## CPE, Carboxypeptidase E in Macaca mulatta

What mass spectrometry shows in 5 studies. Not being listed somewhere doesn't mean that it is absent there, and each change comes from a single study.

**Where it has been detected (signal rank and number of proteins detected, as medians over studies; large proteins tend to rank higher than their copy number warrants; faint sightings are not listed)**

• pituitary gland  rank 36 of 7200 (1 study)
• cerebrospinal fluid  rank 61 of 750 (1 study)
• seminal plasma  rank 250 of 1600 (1 study)
• hippocampus  rank 810 of 5800 (1 study)
• hypothalamus  rank 860 of 6100 (1 study)
• supramarginal gyrus  rank 1100 of 6200 (1 study)
• frontal pole  rank 1100 of 6000 (1 study)
• superior temporal gyrus  rank 1100 of 6000 (1 study)
• adrenal gland  rank 1400 of 7100 (1 study)
• stomach  rank 1600 of 6600 (1 study)
• entorhinal cortex  rank 780 of 1300 (1 study)
• pancreas  rank 1700 of 5300 (1 study)

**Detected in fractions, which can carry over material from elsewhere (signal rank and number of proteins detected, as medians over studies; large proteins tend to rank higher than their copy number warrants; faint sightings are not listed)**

• amniotic fluid, depleted of abundant proteins  rank 270 of 1300 (1 study)

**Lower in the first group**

• gestation day 110 vs day 85 — albumin-depleted amniotic fluid from pregnant rhesus macaques — 2.1x (n=7)
• gestation day 135 vs day 85 — albumin-depleted amniotic fluid from pregnant rhesus macaques — 2.2x (n=7)